**Staphylococcus aureus Nucleotide-binding protein SAUSA300_0748 (SAUSA300_0748)**

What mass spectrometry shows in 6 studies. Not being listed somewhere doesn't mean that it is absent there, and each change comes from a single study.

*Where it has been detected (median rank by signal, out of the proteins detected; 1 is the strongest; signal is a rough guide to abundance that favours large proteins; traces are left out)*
• cultured cells: rank 820 of 1400 (6 studies, 630 to 1000)

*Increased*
• cells of Staphylococcus aureus USA300 LAC grown in TSB; 16 h vs 3 h of growth: 1.5× (n=4)
• Staphylococcus aureus JE2 (MRSA) cultures grown on agar; growth in milk vs growth on BHI: 2.2× (n=5)
• Staphylococcus aureus JE2 (MRSA) cultures grown on agar; growth in milk vs growth on bovine serum: 1.9× (n=5)